Drosophila melanogaster Identity crisis (idc)

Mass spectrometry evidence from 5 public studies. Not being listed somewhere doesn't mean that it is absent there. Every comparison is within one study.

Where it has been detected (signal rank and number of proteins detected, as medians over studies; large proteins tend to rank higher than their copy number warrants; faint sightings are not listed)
- larva  no. 3100 of 5000 (1 study)
- prepupa  no. 4200 of 6900 (1 study)

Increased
- Fl(2)d knockdown vs lacZ control knockdown [Drosophila S2R+ cells]: 2.9× (n=4)

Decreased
- P. entomophila infection (16 h) vs uninfected [dissected guts of adult female Drosophila melanogaster]: 1.7× (n=5)

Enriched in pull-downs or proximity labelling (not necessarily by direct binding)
- anti-dCoREST pull-down vs IgG control [anti-dCoREST pull-downs from nuclear extracts of Drosophila melanogaster S2 cells]: 3.1× (n=4)
- hangover-GFP anti-GFP IP vs untagged control anti-GFP IP [nuclear extracts of Drosophila S2 cells]: 5.5× (n=3)